I79_002244 (Nucleoprotein TPR), Cricetulus griseus [G3GWV9]

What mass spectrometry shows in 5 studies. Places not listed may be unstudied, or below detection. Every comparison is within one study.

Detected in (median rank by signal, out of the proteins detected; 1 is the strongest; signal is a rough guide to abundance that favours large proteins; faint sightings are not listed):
CHO-K1GS cells  rank 81 of 4700 (1 study)
CHO-K1 cells  rank 410 of 3700 (4 studies, 89 to 760)

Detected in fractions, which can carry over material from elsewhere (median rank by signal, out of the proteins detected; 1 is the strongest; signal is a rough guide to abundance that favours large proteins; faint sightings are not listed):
CHO cells, subcellular fractions pooled  rank 580 of 4600 (1 study)